SAUSA300_0208 (Putative maltose ABC transporter, ATP-binding protein) in Staphylococcus aureus [A0A0H2XK78]

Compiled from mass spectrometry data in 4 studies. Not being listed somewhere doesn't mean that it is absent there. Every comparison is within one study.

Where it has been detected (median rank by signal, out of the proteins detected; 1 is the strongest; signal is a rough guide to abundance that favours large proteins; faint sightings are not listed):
* cultured cells — rank 790 of 1600 (2 studies, 760 to 820)

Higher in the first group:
* Staphylococcus aureus USA300 LAC wild-type cells grown in TSB | 500 µM 2,2-dipyridyl (6 h) vs untreated | 1.7× (n=3)
* cells of Staphylococcus aureus USA300 LAC grown in TSB | 6 h vs 3 h of growth | 3.6× (n=4)
* cells of Staphylococcus aureus USA300 LAC grown in TSB | 16 h vs 3 h of growth | 2.4× (n=4)

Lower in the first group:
* Staphylococcus aureus USA300 Lac (JE2) cells | 6 µM L15 (5 h) vs DMSO | 3.4× (n=4)